Mus musculus Themis3 (Protein THEMIS3)

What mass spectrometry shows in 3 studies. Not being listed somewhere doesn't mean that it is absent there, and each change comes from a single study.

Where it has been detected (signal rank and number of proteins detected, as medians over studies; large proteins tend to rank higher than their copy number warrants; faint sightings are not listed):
* colon epithelium (Mus musculus with Citrobacter rodentium) — rank 4400 of 6300 (1 study)

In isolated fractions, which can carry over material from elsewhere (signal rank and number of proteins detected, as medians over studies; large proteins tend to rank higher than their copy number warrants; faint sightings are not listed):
* tail tendon, soluble fraction — rank 540 of 2600 (1 study)

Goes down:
* wild-type C. rodentium-attached cells (6 dpi) vs uninfected — EpCAM+ colonic epithelial cells sorted from distal colon of C57BL/6 mice — 3.1-fold (n=3)
* CRM12 C. rodentium-attached cells (6 dpi) vs uninfected — EpCAM+ colonic epithelial cells sorted from distal colon of C57BL/6 mice — 3-fold (n=3)
* wild-type Citrobacter rodentium infection vs uninfected — intestinal epithelial cells isolated from the colon of mice — 1.5-fold (n=2)